== Ergosterol ==

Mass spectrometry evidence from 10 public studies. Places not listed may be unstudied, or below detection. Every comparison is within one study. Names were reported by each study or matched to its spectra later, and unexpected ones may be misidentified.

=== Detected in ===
• feces (Homo sapiens)	2 studies
• cultured cells (Saccharomyces cerevisiae)	2 studies
• cultured cells (Auxenochlorella protothecoides)	1 study
• whole body (Drosophila melanogaster)	1 study
• head (Drosophila melanogaster)	1 study
• feces (Mus musculus)	1 study
• cecal contents (Mus musculus)	1 study
• open ocean surface seawater (microbial community)	1 study
• feces (microbial community with Homo sapiens)	1 study